# Proteins of tubulovesicle membranes from pig gastric parietal cells (rows 1–341 of 2393)

In resting gastric parietal cells, the acid-secreting H+/K+-ATPase (alpha subunit ATP4A and beta subunit ATP4B) is stored in cytoplasmic membrane compartments called tubulovesicles. When the cell is stimulated, these membranes fuse with the apical canaliculus to start acid secretion. This fraction contains tubulovesicles purified from pig gastric mucosa.

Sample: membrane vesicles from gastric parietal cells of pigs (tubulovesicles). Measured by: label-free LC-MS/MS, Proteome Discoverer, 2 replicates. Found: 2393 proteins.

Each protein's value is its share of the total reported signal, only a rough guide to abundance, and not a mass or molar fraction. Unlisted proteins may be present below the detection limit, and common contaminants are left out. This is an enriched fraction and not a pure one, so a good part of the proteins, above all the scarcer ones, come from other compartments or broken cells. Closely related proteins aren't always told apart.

Sodium/potassium-transporting ATPase subunit alpha (ATP4A) [F1RM59]: 680000 ppm; Potassium-transporting ATPase subunit beta (ATP4B) [P18434]: 130000 ppm; Ras-related protein Rab-11A (RAB11A) [Q52NJ1]: 6800 ppm; Actin gamma 1 (ACTG1) [A0A287AA77]: 6000 ppm; Sarcoplasmic/endoplasmic reticulum calcium ATPase 2 (ATP2A2) [P11607]: 5200 ppm; Prostate stem cell antigen (PSCA) [A0A287AMR3]: 3400 ppm; Sodium/potassium-transporting ATPase subunit alpha (ATP1A1) [A0ABB5UNP1]: 3400 ppm; Annexin (ANXA2) [A0A286ZJV6]: 3300 ppm; Non-selective voltage-gated ion channel VDAC2 (VDAC2) [Q9MZ15]: 2800 ppm; MAL2 proteolipid protein (MAL2) [C3UP60]: 2800 ppm; Non-selective voltage-gated ion channel VDAC1 (VDAC1) [Q9MZ16]: 2600 ppm; ADP/ATP translocase 3 (SLC25A6) [Q6QRN9]: 2600 ppm; Vesicle-associated membrane protein 8 (VAMP8) [A0A8W4FA01]: 2000 ppm; NAD(P) transhydrogenase, mitochondrial (NNT) [A0A4X1STM2]: 1900 ppm; Glyceraldehyde-3-phosphate dehydrogenase (GAPDH) [P00355]: 1700 ppm.
small monomeric GTPase (RAB10) [A0A4X1TSZ3]: 1700 ppm; Elongation factor 1-alpha (EEF1A1) [A0A288CG57]: 1500 ppm; Claudin 18 (CLDN18) [A0A4X1TI32]: 1500 ppm; Ezrin (EZR) [F1SB42]: 1500 ppm; Syntaxin-12 (STX12) [I3LHT9]: 1400 ppm; Carbonic anhydrase (CA9) [A0A5G2QGY0]: 1400 ppm; AHNAK nucleoprotein (AHNAK) [A0ABB5UP96]: 1300 ppm; small monomeric GTPase (KLC2) [A0A287BPN2]: 1200 ppm; Annexin A4 (ANXA4) [P08132]: 1200 ppm; Solute carrier family 26 member 9 (SLC26A9) [A0A287AGS6]: 1200 ppm; Potassium voltage-gated channel subfamily E member 2 (KCNE2) [A0A4X1TSJ2]: 1200 ppm; Myoferlin (MYOF) [A0A5G2Q8T2]: 1100 ppm; Potassium voltage-gated channel subfamily KQT member 1 (KCNQ1) [Q9TTJ7]: 1100 ppm; small monomeric GTPase (RAC1) [A0A8W4FI56]: 1100 ppm; Secretory carrier-associated membrane protein (SCAMP2) [A0A5G2R660]: 1000 ppm.
G protein subunit beta 1 (GNB1) [A0A4X1W8E1]: 990 ppm; Guanine nucleotide-binding protein G(i) subunit alpha-2 (GNAI2) [Q06AS6]: 940 ppm; Annexin (ANXA6) [A0A5G2RBI3]: 920 ppm; Mitochondrial amidoxime reducing component 2 (MTARC2) [A0A481BCG1]: 900 ppm; Annexin (ANXA5) [F2Z5C1]: 890 ppm; Fructose-bisphosphate aldolase (ALDOA) [A0A287B8F3]: 880 ppm; Synaptophysin like 1 (SYPL1) [A0A8W4FCL5]: 870 ppm; Cytochrome c oxidase subunit 4 (COX4I1) [I3LER5]: 850 ppm; Catenin delta 1 (CTNND1) [A0A5G2QJC4]: 850 ppm; Creatine kinase B-type (CKB) [I3LPB5]: 840 ppm; Solute carrier family 25 member 3 (SLC25A3) [A0A287BGP7]: 830 ppm; Heat shock protein family A (Hsp70) member 8 (HSPA8) [F1S9Q3]: 830 ppm; Vesicle associated membrane protein 3 (VAMP3) [A0A287BEC7]: 810 ppm; small monomeric GTPase (RAP1A) [A0A4X1TAH5]: 750 ppm; phosphopyruvate hydratase (ENO1) [A0A480WPU1]: 740 ppm.
Pepsin A (PGA) [P00791]: 710 ppm; Anion exchange protein (SLC4A2) [I3L6Z1]: 700 ppm; L-lactate dehydrogenase (LDHB) [F1SR05]: 680 ppm; Serotransferrin (TF) [P09571]: 670 ppm; Catenin alpha-1 (CTNNA1) [F1RGJ2]: 660 ppm; Heat shock protein 90 alpha family class A member 1 (HSP90AA1) [A0A8I8C3K7]: 650 ppm; RAB2A, member RAS onco family (RAB2A) [F1RT87]: 630 ppm; Ras-related protein Rab-27A (RAB27A) [Q4LE85]: 630 ppm; Amine oxidase (MAOA) [F1RX00]: 630 ppm; V-set and immunoglobulin domain-containing protein 1 (VSIG1) [A0A5G2RM95]: 620 ppm; Sodium/potassium-transporting ATPase subunit beta-1 (ATP1B1) [P05027]: 610 ppm; Syntaxin-7 (STX7) [A0A5G2R847]: 600 ppm; G protein subunit alpha 13 (GNA13) [A0A287A853]: 600 ppm; Ras-related protein Rab-7a (RAB7A) [F1SPG0]: 580 ppm; Guanine nucleotide-binding protein subunit gamma (GNG12) [B9TRW9]: 570 ppm.
G protein subunit alpha i3 (GNAI3) [Q06AS8]: 560 ppm; Annexin (ANXA11) [F1S2E2]: 560 ppm; Creatine kinase U-type, mitochondrial (CKMT1A) [F1SI77]: 560 ppm; BAR/IMD domain-containing adapter protein 2-like 1 (BAIAP2L1) [F1RFK7]: 560 ppm; Guanine nucleotide-binding protein G(s) subunit alpha (GNAS) [A0A8W4FAM9]: 550 ppm; Tyrosine-protein kinase (LYN) [F1RT53]: 540 ppm; Synaptogyrin (SYNGR2) [A0A287ACY5]: 540 ppm; Clathrin heavy chain (CLTC) [A0A8W4FAA6]: 530 ppm; Pyruvate kinase (PKM) [A0A8D0YSZ7]: 520 ppm; Endoplasmin (HSP90B1) [Q29092]: 510 ppm; Tubulin alpha chain (TUBA1A) [F2Z5T5]: 500 ppm; NADH-cytochrome b5 reductase 3 (CYB5R3) [P83686]: 490 ppm; Tubulin beta chain (TUBB4B) [A0A8W4FJ07]: 490 ppm; Cytochrome c (CYCS) [P62895]: 490 ppm; V-set and immunoglobulin domain-containing protein 2 (VSIG2) [F1S799]: 490 ppm.
Cytochrome b-c1 complex subunit 1, mitochondrial (UQCRC1) [A0A287A558]: 490 ppm; Ras-related protein Rab-14 (RAB14) [Q52NJ6]: 490 ppm; Peripheral plasma membrane protein CASK (CASK) [A0A5G2RKB8]: 490 ppm; carnitine O-palmitoyltransferase (CPT1A) [F1RY68]: 470 ppm; Galectin-4 (LGALS4) [Q29058]: 460 ppm; Phosphoglycerate kinase (PGK1) [F1RPH0]: 450 ppm; Cytochrome c oxidase subunit 5A, mitochondrial (COX5A) [F1SJ34]: 450 ppm; Malate dehydrogenase (MDH1) [A0A5G2QPX2]: 440 ppm; Ras homolog family member A (RHOA) [I3LVS7]: 440 ppm; Cell division control protein 42 homolog (CDC42) [Q007T2]: 430 ppm; MHC class I antigen (SLA-2) [T2HR09]: 430 ppm; Beta-2-glycoprotein 1 (APOH) [A0A286ZFW3]: 430 ppm; Protein S100-A14 (S100A14) [F1SFV3]: 430 ppm; Palmitoyltransferase (ZDHHC5) [A0A287AR08]: 420 ppm; Integrin beta (ITGB1) [K7GQ83]: 420 ppm.
Secretory carrier-associated membrane protein 1 (SCAMP1) [O77735]: 410 ppm; Ig-like domain-containing protein (A0A8W4FKJ9): 410 ppm; Catenin beta 1 (CTNNB1) [F6QAP1]: 410 ppm; Disintegrin and metalloproteinase domain-containing protein 10 (ADAM10) [O77633]: 400 ppm; Cytochrome c oxidase subunit 2 (MT-CO2) [Q69GF7]: 400 ppm; Mucin-1 (MUC1) [F1RGR9]: 390 ppm; Myosin-9 (MYH9) [A0A8W4FCU2]: 390 ppm; CDGSH iron sulfur domain 1 (CISD1) [A0A8D0WFJ4]: 390 ppm; Actin-related protein 2 (ACTR2) [A0A5G2RE71]: 390 ppm; Ig mu chain C region (IGHM) [A0A287ALC1]: 380 ppm; small monomeric GTPase (RAC2) [A0A4X1ULH9]: 380 ppm; Elongation factor 2 (EEF2) [A0A4X1VS57]: 380 ppm; 14-3-3 protein epsilon (YWHAE) [A0A287A2R9]: 370 ppm; Basigin (BSG) [A0A5G2QGZ8]: 370 ppm; Syntaxin-3 (STX3) [A0A8W4FDM0]: 360 ppm.
IQ motif containing GTPase activating protein 2 (IQGAP2) [A0A8W4FQ33]: 340 ppm; Fatty acid-binding protein, heart (FABP3) [O02772]: 340 ppm; Ig-like domain-containing protein (A0A0A0MY58): 340 ppm; Integrin alpha-6 (ITGA6) [A0A8W4FC88]: 340 ppm; Peptidyl-prolyl cis-trans isomerase A (PPIA) [P62936]: 340 ppm; Glucose-6-phosphate isomerase (GPI) [P08059]: 330 ppm; RAB6A, member RAS onco family (RAB6A) [A0A5G2QXM7]: 330 ppm; ATP synthase subunit b (ATP5PB) [A0A8D0MI69]: 330 ppm; Transitional endoplasmic reticulum ATPase (VCP) [F1SIH8]: 330 ppm; G protein subunit beta 2 (GNB2) [F2Z4Z8]: 330 ppm; Amine oxidase (LOC100520329) [A0A286ZPA0]: 330 ppm; CSC1-like protein 1 (TMEM63A) [A0A8D1QMV7]: 320 ppm; G protein-coupled receptor class C group 5 member C (GPRC5C) [A0A287BM30]: 320 ppm; Actin alpha 2, smooth muscle (ACTA2) [A0A8D0T470]: 310 ppm; glucuronosyltransferase (UGT1A6) [F1SM17]: 310 ppm.
Copine-3 (CPNE3) [A0A287B2X0]: 310 ppm; DnaJ homolog subfamily C member 5 (DNAJC5) [A0A287B9A0]: 310 ppm; Carbonic anhydrase (CA12) [A0A287BC72]: 310 ppm; Aspartate aminotransferase, cytoplasmic (GOT1) [P00503]: 300 ppm; small monomeric GTPase (RAB27B) [A0A286ZTH5]: 300 ppm; Junction plakoglobin (Jup) [Q8WNW3]: 300 ppm; Non-specific serine/threonine protein kinase (A0A286ZNZ8): 300 ppm; small monomeric GTPase (KRAS) [I3LCQ9]: 300 ppm; small monomeric GTPase (RAB1A) [A0A287BD00]: 290 ppm; Golgi apparatus protein 1 (GLG1) [I3LPL7]: 290 ppm; Calcineurin like EF-hand protein 1 (CHP1) [A0A4X1UW85]: 290 ppm; Rho-related GTP-binding protein RhoG (RHOG) [A0A287B510]: 290 ppm; E3 ubiquitin-protein ligase (ITCH) [A0A8D1VEE4]: 290 ppm; Annexin (ANXA1) [F1SJB5]: 280 ppm; Cytoplasmic dynein 1 heavy chain 1 (DYNC1H1) [A0A287B9W3]: 280 ppm.
Guanine nucleotide-binding protein G(q) subunit alpha (GNAQ) [Q2PKF4]: 280 ppm; Small ribosomal subunit protein uS9 (RPS16) [Q29201]: 280 ppm; Sorcin (SRI) [F1S340]: 280 ppm; Calcium-transporting ATPase (ATP2B1) [A0A8X9AEX2]: 270 ppm; Protein S100-A10 (S100A10) [F2Z5M2]: 270 ppm; Apoptosis-inducing factor 1, mitochondrial (AIFM1) [A0A5G2QQE8]: 270 ppm; Cytochrome c oxidase subunit 6C (COX6C) [A1XQT2]: 270 ppm; Annexin (ANXA7) [I3LEY2]: 270 ppm; Choline transporter-like protein (SLC44A2) [A0A5G2QTD4]: 270 ppm; Synaptosomal-associated protein (SNAP23) [A0A287AHK8]: 260 ppm; Adenosylhomocysteinase like 2 (AHCYL2) [A0A5G2R934]: 260 ppm; FAM3 metabolism regulating signaling molecule C (FAM3C) [A0A480TAV6]: 260 ppm; Ras-related protein Rab-25 (RAB25) [A0A287BR95]: 260 ppm; Annexin A10 (ANXA10) [I3LFK6]: 260 ppm; ATP synthase subunit alpha (ATP5F1A) [A0A287BBS4]: 260 ppm.
Isocitrate dehydrogenase (IDH2) [A0A286ZYE6]: 230 ppm; Cytochrome c oxidase subunit (COX6B) [A0A4X1TG97]: 230 ppm; RAS related 2 (RRAS2) [A0A287A328]: 230 ppm; Fibrillin-1 (FBN1) [F1SN67]: 230 ppm; ADP ribosylation factor 1 (ARF1) [A0A8W4F8A7]: 220 ppm; Chloride intracellular channel protein (CLIC6) [A0A287AN23]: 220 ppm; 2',3'-cyclic-nucleotide 3'-phosphodiesterase (CNP) [A0A287A9L8]: 220 ppm; Brain abundant membrane attached signal protein 1 (BASP1) [A0A287ALA0]: 220 ppm; small monomeric GTPase (RAB5C) [A0A4X1U6G7]: 220 ppm; ATP synthase subunit beta (ATP5F1B) [K7GLT8]: 220 ppm; Glutamine synthetase (GLUL) [A0A287AFJ1]: 210 ppm; Filamin A (FLNA) [A0A286ZXU2]: 210 ppm; Uncharacterized protein (MTCH2) [A0A8D0RNK4]: 210 ppm; Integrin alpha-V (ITGAV) [K7GPM1]: 210 ppm; Integrin alpha-2 (ITGA2) [F1SMF4]: 210 ppm.
Syntaxin binding protein 3 (STXBP3) [F1S5Y5]: 200 ppm; Cadherin-1 (CDH1) [A0A287BPL8]: 200 ppm; Phospholipid scramblase (PLSCR1) [A0A5G2QX76]: 200 ppm; Ras-related protein Rab-3 (RAB3D) [A0A287BLN4]: 190 ppm; Syntaxin-4 (STX4) [F1RIR2]: 190 ppm; Tetraspanin (CD9) [A0A8W4FIF1]: 190 ppm; Guanine nucleotide-binding protein subunit alpha (GNA11) [I3L6U9]: 190 ppm; Peroxiredoxin-2 (PRDX2) [A0A287A690]: 190 ppm; Cytochrome b-c1 complex subunit 2, mitochondrial (UQCRC2) [F1RPD2]: 190 ppm; Ubiquitin-ribosomal protein eS31 fusion protein (RPS27A) [A0A287AZA7]: 190 ppm; Triosephosphate isomerase (TPI1) [A0A288CFT0]: 190 ppm; 1-phosphatidylinositol 4-kinase (PI4KA) [A0A287AIF1]: 190 ppm; Transmembrane 9 superfamily member (TM9SF2) [K9IVV3]: 190 ppm; Cytochrome c1, heme protein, mitochondrial (CYC1) [A0A287AZF9]: 190 ppm; Cytochrome c oxidase subunit NDUFA4 (NDUFA4) [I3LJI1]: 180 ppm.
Mitochondrial import receptor subunit TOM70 (TOMM70) [A0A480UKD4]: 180 ppm; Protein EFR3 homolog A (EFR3A) [A0A8W4F9U9]: 180 ppm; Cytochrome c oxidase subunit 5B, mitochondrial (COX5B) [Q5S3G4]: 180 ppm; ADP/ATP translocase (SLC25A4) [A0A286ZIE8]: 180 ppm; Solute carrier family 12 member 2 (SLC12A2) [A0A480HW11]: 180 ppm; Ras-related protein Rab-35 (RAB35) [A0A287BFE6]: 180 ppm; Carbonic anhydrase (CA2) [F1RXC2]: 170 ppm; Transgelin (TAGLN) [A0A4X1SYU3]: 170 ppm; Lectin, mannose binding 1 (LMAN1) [F1SMS8]: 170 ppm; V-type proton ATPase subunit a (ATP6V0A1) [F1S1D6]: 170 ppm; Histone H2B (A0A8W4FCQ5): 170 ppm; RAS related (RRAS) [F1RHW4]: 160 ppm; Tyrosine 3-monooxygenase/tryptophan 5-monooxygenase activation protein zeta (YWHAZ) [F2Z558]: 160 ppm; Phosphoglycerate mutase (PGAM1) [A0A287AJQ2]: 160 ppm; Heat shock protein 70.2 (HSP70.2) [A0A287BQU9]: 160 ppm.
Vinculin (VCL) [P26234]: 160 ppm; small monomeric GTPase (RAB8A) [F2Z5I8]: 160 ppm; Protein 4.1 (EPB41L2) [A0A287BFZ2]: 150 ppm; Adenylyl cyclase-associated protein (CAP1) [F1SMC0]: 150 ppm; Long-chain-fatty-acid--CoA ligase (ACSL1) [A0A287BM44]: 150 ppm; Peroxiredoxin-5 (PRDX5) [A0A4X1V8R7]: 150 ppm; Aldehyde dehydrogenase 1A1 (ALDH1A1) [I3LRS5]: 150 ppm; Secretory carrier-associated membrane protein (SCAMP3) [F1RLJ4]: 150 ppm; Tetraspanin (CD63) [F1SPK8]: 150 ppm; Peptidyl-prolyl cis-trans isomerase (PPIB) [A0A286ZW70]: 150 ppm; Ig-like domain-containing protein (A0A8W4F8U6): 150 ppm; Dolichyl-diphosphooligosaccharide--protein glycosyltransferase subunit 1 (RPN1) [A0A480VU46]: 150 ppm; Non-selective voltage-gated ion channel VDAC3 (VDAC3) [A0A5G2QH97]: 150 ppm; Epithelial cell adhesion molecule (EPCAM) [A0A5S6G4I6]: 150 ppm; Sodium/hydrogen exchanger (SLC9A1) [F1STQ3]: 150 ppm.
ATP synthase peripheral stalk subunit OSCP, mitochondrial (ATP5PO) [A0A2C9F3A3]: 150 ppm; Glycerol-3-phosphate dehydrogenase (GPD1L) [A0A8D0R9P0]: 140 ppm; Ig-like domain-containing protein (A0A287BAB3): 140 ppm; Leukocyte surface antigen CD47 (CD47) [A0A5G2R5L9]: 140 ppm; Protein lin-7 homolog (LIN7C) [A0A8W4FB90]: 140 ppm; Vesicle transport protein (SFT2D2) [A0A287AHI5]: 140 ppm; Profilin (PFN1) [F1RFY1]: 140 ppm; Golgi membrane protein 1 (GOLM1) [F1S4I1]: 140 ppm; D-3-phosphoglycerate dehydrogenase (PHGDH) [A5GFY8]: 140 ppm; Peroxiredoxin-1 (PRDX1) [A0A286ZND5]: 140 ppm; Thioredoxin (TXN) [P82460]: 140 ppm; Vesicle-trafficking protein SEC22b (SEC22B) [A0A8D0RJA4]: 140 ppm; Endoplasmic reticulum chaperone BIP (HSPA5) [A0A287BIL8]: 140 ppm; ATP synthase F(0) complex subunit g, mitochondrial (ATP5MG) [A0A287A725]: 140 ppm; CXADR Ig-like cell adhesion molecule (CXADR) [A0A286ZRH9]: 130 ppm.
Cytochrome b-c1 complex subunit 7 (MTERF3) [A0A286ZPR8]: 130 ppm; ADP-ribosylation factor 6 (ARF6) [Q007T5]: 130 ppm; Large ribosomal subunit protein uL5 (RPL11) [A0A5G2QRK2]: 130 ppm; Plexin B2 (PLXNB2) [A0A8W4FCM1]: 130 ppm; MICOS complex subunit MIC60 (IMMT) [A0A287AMM6]: 130 ppm; Gastricsin (PGC) [A0A286ZP41]: 130 ppm; Prostaglandin F2 receptor negative regulator (PTGFRN) [F1SAY0]: 130 ppm; Synaptic vesicle membrane protein VAT-1 homolog (VAT1) [I3L9V2]: 130 ppm; Mitochondrial carrier homolog 1 (MTCH1) [F1RVS8]: 130 ppm; Syntaxin binding protein 2 (STXBP2) [A0A5G2RAG7]: 130 ppm; B-cell receptor-associated protein (BCAP31) [F1S2A8]: 130 ppm; Beta-1-syntrophin (SNTB1) [F1S288]: 130 ppm; Tyrosine-protein kinase (YES1) [A0A5G2QU81]: 120 ppm; Gelsolin (GSN) [A0A286ZIC1]: 120 ppm; Carboxypeptidase M (CPM) [I3LTE1]: 120 ppm.
Transmembrane 9 superfamily member (TM9SF4) [A0A287BSC9]: 120 ppm; Intercellular adhesion molecule 2 (ICAM2) [F1RSK4]: 120 ppm; Rab GDP dissociation inhibitor (GDI2) [A0A5G2QSK4]: 120 ppm; Heat shock protein 90 alpha family class B member 1 (HSP90AB1) [A0A286ZKC5]: 120 ppm; Protein S100 (S100A16) [F2Z5M4]: 120 ppm; small monomeric GTPase (RALA) [I3LAJ6]: 120 ppm; Programmed cell death 6-interacting protein (PDCD6IP) [A0A287AH24]: 120 ppm; ATP synthase F(0) complex subunit e, mitochondrial (ATP5ME) [Q9MYT8]: 120 ppm; WD repeat-containing protein 1 (WDR1) [K9IVR7]: 120 ppm; Phosphatidylethanolamine-binding protein 1 (PEBP1) [A0A4X1TTH9]: 120 ppm; Scavenger receptor class B member 2 (SCARB2) [A0A5G2QEC5]: 120 ppm; Junctional adhesion molecule A (F11R) [A0A5G2QYR6]: 120 ppm; Solute carrier family 3 member 2 (SLC3A2) [A0A5G2R2T5]: 120 ppm; Glypican-1 (GPC1) [A0A287ATH4]: 110 ppm; Vesicle associated membrane protein 2 (VAMP2) [A0A5G2R276]: 110 ppm.
hexokinase (HK1) [A0A5G2R0B1]: 110 ppm; Guanine nucleotide-binding protein subunit gamma (GNG7) [A0A287AHC5]: 110 ppm; small monomeric GTPase (RALB) [I3LV17]: 110 ppm; Guanine nucleotide-binding protein G(i) subunit alpha-1 (GNAI1) [A0A480UI36]: 110 ppm; Protein-glutamine gamma-glutamyltransferase 2 (TGM2) [A0A8D1Z1H8]: 110 ppm; Paralemmin 3 (PALM3) [F1SD58]: 110 ppm; Coatomer subunit alpha (COPA) [A0A5G2QHU0]: 110 ppm; Prohibitin (PHB2) [A0A5G2QT83]: 110 ppm; CD166 antigen (ALCAM) [K7GLE8]: 110 ppm; AP complex subunit beta (AP1B1) [A0A287B5G9]: 110 ppm; Calnexin (CANX) [A0A4X1VV61]: 110 ppm; Golgin subfamily A member 7 (GOLGA7) [A0A5G2R7R7]: 110 ppm; Golgi-associated plant pathogenesis-related protein 1 (GLIPR2) [A0A5G2QSD6]: 110 ppm; Keratin, type II cytoskeletal 8 (KRT8) [A0A4X1WBI1]: 110 ppm; Basal cell adhesion molecule (BCAM) [A0A5G2QRV6]: 100 ppm.
Polypeptide N-acetylgalactosaminyltransferase (GALNT7) [F1RIZ9]: 100 ppm; Ig-like domain-containing protein (A0A8W4FRI5): 100 ppm; Ras-related protein Rab-18 (RAB18) [I3LC07]: 100 ppm; Malate dehydrogenase (MDH2) [A0A480KJB8]: 100 ppm; protein disulfide-isomerase (PDIA2) [A0A287B5U9]: 100 ppm; HECT-type E3 ubiquitin transferase (NEDD4L) [A0A5G2R0L1]: 100 ppm; Tyrosine-protein kinase (SRC) [K7GPR7]: 100 ppm; Transferrin receptor protein 1 (TFRC) [A0A5S6GXI4]: 100 ppm; Cofilin 1 (CFL1) [A0A8W4FAG3]: 100 ppm; Thy-1 membrane glycoprotein (THY1) [A0A287B2P9]: 100 ppm; Serpin domain-containing protein (LOC396685) [F1SCD0]: 100 ppm; Dynamin-like GTPase OPA1, mitochondrial (OPA1) [F1SFG7]: 100 ppm; Cytoplasmic FMR1-interacting protein (CYFIP1) [A0A8W4FEI6]: 99 ppm; Ribosome-binding protein 1 (RRBP1) [I3LGC2]: 99 ppm; Ig-like domain-containing protein (F1STC5): 99 ppm.
Phenylalanine--tRNA ligase beta subunit (FARSB) [I3LUM8]: 99 ppm; Transmembrane 9 superfamily member (IPO4) [F1SGN5]: 98 ppm; Transmembrane emp24 domain-containing protein 10 (TMED10) [A0A286ZV95]: 98 ppm; Tubulin beta chain (TUBB) [Q767L7]: 97 ppm; Endosome/lysosome-associated apoptosis and autophagy regulator 1 (ELAPOR1) [F1S5Z2]: 96 ppm; Stomatin (STOM) [A0A287B310]: 96 ppm; VAMP associated protein B and C (VAPB) [A0A287B186]: 95 ppm; Guanine nucleotide-binding protein G(o) subunit alpha (GNAO1) [A0A287A9G3]: 95 ppm; Coactosin-like protein (COTL1) [A0A287AJU1]: 94 ppm; Transketolase (tkt) [A8U4R4]: 94 ppm; Receptor expression-enhancing protein (REEP5) [F1RLG5]: 94 ppm; Keratin, type I cytoskeletal 19 (KRT19) [A0A480J3V8]: 93 ppm; Integrin alpha-1 (ITGA1) [A0A5G2R836]: 93 ppm; Calmodulin 1 (CALM2) [F2Z5G3]: 93 ppm; Transgelin (TAGLN2) [F1RJ93]: 92 ppm.
Parkinson disease protein 7 homolog (PARK7) [Q0R678]: 92 ppm; Nucleoside diphosphate kinase (NME2) [A0A5G2Q9S0]: 92 ppm; ATP synthase F1 subunit epsilon (K7GS22): 91 ppm; Leukotriene A(4) hydrolase (LTA4H) [F1SQR8]: 91 ppm; Actin related protein 3 (ACTR3) [F2Z5D2]: 91 ppm; palmitoyl-protein hydrolase (ABHD17A) [F1SDH7]: 89 ppm; Prohibitin (PHB1) [F2Z543]: 89 ppm; CD81 molecule (CD81) [A0A286ZTI5]: 89 ppm; ADP/ATP translocase (SLC25A5) [F2Z565]: 89 ppm; cytochrome-b5 reductase (CYB5R1) [A0A286ZXF1]: 89 ppm; Rab11 family-interacting protein 2 (RAB11FIP2) [A0A287BJL3]: 89 ppm; Lectin, mannose binding 2 (LMAN2) [F1S3D5]: 87 ppm; Small ribosomal subunit protein uS8 (RPS15A) [A0A287ADE6]: 87 ppm; ATP-dependent 6-phosphofructokinase (PFKP) [F1RX49]: 87 ppm; RAB5B, member RAS onco family (RAB5B) [A0A286ZS27]: 87 ppm.
Keratin 18 (KRT18) [A0A5G2RBD3]: 87 ppm; HLA class II histocompatibility antigen, DRB1-4 beta chain isoform X2 (LA-DRB-d) [Q31072]: 86 ppm; Ras-related protein Rap-2 (RAP2A) [A0A286ZUT3]: 86 ppm; 4-trimethylaminobutyraldehyde dehydrogenase (ALDH9A1) [F1S232]: 86 ppm; Alpha-2-macroglobulin (A2M) [A0A5G2Q8I9]: 85 ppm; ADP-ribosylation factor-like protein 8B (ARL8B) [A0A8W4FAY4]: 84 ppm; Protein kinase C and casein kinase substrate in neurons 2 (PACSIN2) [A0A287A178]: 84 ppm; cAMP-dependent protein kinase type II-alpha regulatory subunit (PRKAR2A) [A0A287AEK2]: 84 ppm; Unconventional myosin-Ic (MYO1C) [A0A480I6L4]: 84 ppm; Gastrokine-2 (GKN2) [A0A5G2QGG1]: 84 ppm; Acyl-CoA-binding protein (DBI) [A0A4X1SN56]: 84 ppm; Niban apoptosis regulator 1 (NIBAN1) [K7GRN9]: 83 ppm; Small integral membrane protein 1 (Vel blood group) (SMIM1) [A0A287A3R5]: 83 ppm; small monomeric GTPase (RAP1B) [A0A286ZVJ2]: 83 ppm; Protein unc-13 homolog D (UNC13D) [F1RVY9]: 82 ppm.
Apolipoprotein A-I (APOA1) [K7GM40]: 82 ppm; Utrophin (UTRN) [A0A5G2QSI7]: 82 ppm; Far upstream element-binding protein 2 (KHSRP) [A0A5G2QF76]: 82 ppm; Gastrokine-1 (GKN1) [A0A8I8JIU3]: 81 ppm; Cytochrome b-c1 complex subunit 8 (UQCRQ) [A0A4X1UYT9]: 81 ppm; Mitochondrial 2-oxoglutarate/malate carrier protein (SLC25A11) [A0A900PC74]: 80 ppm; Tyrosine 3-monooxygenase/tryptophan 5-monooxygenase activation protein beta (YWHAB) [F1SDR7]: 80 ppm; Major facilitator superfamily domain containing 4A (MFSD4A) [A0A480JH82]: 79 ppm; Small ribosomal subunit protein uS3 (RPS3) [Q0Z8U2]: 79 ppm; Septin 8 (SEPTIN8) [A0A5G2QWZ4]: 79 ppm; D-beta-hydroxybutyrate dehydrogenase, mitochondrial (BDH1) [F1SQX8]: 78 ppm.

Most of the signal belongs to the two H+/K+-ATPase subunits. Ranked close behind are proteins tied to regulated vesicle trafficking and fusion, including RAB11A, RAB10, VAMP8, syntaxin-12 and MAL2, along with the KCNQ1–KCNE2 potassium channel, which recycles the potassium the pump exchanges for protons, and the anion transporter SLC26A9, a likely chloride pathway for acid secretion. VDAC channels and other mitochondrial proteins are also present, so the preparation is not free of mitochondrial membranes.